== Replicase polyprotein 1ab (rep), Severe acute respiratory syndrome coronavirus 2 ==

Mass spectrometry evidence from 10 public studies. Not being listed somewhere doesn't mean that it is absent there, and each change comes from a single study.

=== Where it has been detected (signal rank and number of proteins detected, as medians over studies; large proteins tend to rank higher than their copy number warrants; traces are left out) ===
Vero E6 cells (Chlorocebus sabaeus with Severe acute respiratory syndrome coronavirus 2) | no. 86 of 6100 (3 studies, 1 to 180)
A549 cells (Homo sapiens with Severe acute respiratory syndrome coronavirus 2) | no. 150 of 6000 (2 studies, 100 to 200)
AC16 cells (Homo sapiens with Severe acute respiratory syndrome coronavirus 2) | no. 130 of 4400 (1 study)
Caco-2 cells (Homo sapiens with Severe acute respiratory syndrome coronavirus 2) | no. 220 of 6100 (2 studies, 110 to 340)
HK-2 cells (Homo sapiens with Severe acute respiratory syndrome coronavirus 2) | no. 240 of 4300 (1 study)
SK-N-SH cells (Homo sapiens with Severe acute respiratory syndrome coronavirus 2) | no. 310 of 4600 (1 study)
Calu-3 cells (Homo sapiens with Severe acute respiratory syndrome coronavirus 2) | no. 1000 of 7400 (2 studies, 64 to 2000)
A549-ACE2 cells (Homo sapiens with Severe acute respiratory syndrome coronavirus 2) | no. 1900 of 5700 (3 studies, 1100 to 2400)
Huh7 cells (Homo sapiens with Severe acute respiratory syndrome coronavirus 2) | no. 2100 of 5900 (2 studies, 630 to 3500)
bronchial epithelial cells (Homo sapiens with Severe acute respiratory syndrome coronavirus 2) | no. 2700 of 5400 (1 study)
293T cells (Homo sapiens with Severe acute respiratory syndrome coronavirus 2) | no. 3600 of 7600 (1 study)

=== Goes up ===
human 293T cells; SARS-CoV-2 infection (24 h) vs mock: 1.5× (n=3)
human A549-ACE2 cells; SARS-CoV-2 infection (6 h) vs mock: quantified only in SARS-CoV-2 6 h (n=4)
human A549-ACE2 cells; SARS-CoV-2 infection (24 h) vs mock: quantified only in SARS-CoV-2 24 h (n=4)
human A549-ACE2 cells; SARS-CoV-2 infection (24 h) vs uninfected: 11× (n=2)
primary normal human bronchial epithelial cells (NHBE) grown in culture; SARS-CoV-2 infection vs mock, both vehicle-treated: quantified only in SARS-CoV-2 vehicle (n=6)
human Caco-2 cells; SARS-CoV-2 infection (24 h) vs mock: 2× (n=3)
human Calu-3 cells; SARS-CoV-2 infection (24 h) vs mock: 7× (n=3)
Vero E6 African green monkey kidney cells; SARS-CoV-2 infection (24 h) vs mock: 24× (n=3)

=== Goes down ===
human A549-ACE2 cells; DZNep vs vehicle, SARS-CoV-2 infected: 2.9× (n=4)
human stem cell-derived lung alveolar type II epithelial cells; nsp15 H235A EndoU mutant vs wild-type SARS-CoV-2 (72 h): 1.8× (n=3)
human stem cell-derived lung alveolar type II epithelial cells; nsp15 K290A EndoU mutant vs wild-type SARS-CoV-2 (72 h): 2× (n=3)
Vero E6 cells; 50 nM plitidepsin vs untreated, SARS-CoV-2 infected cells: 4.3× (n=3)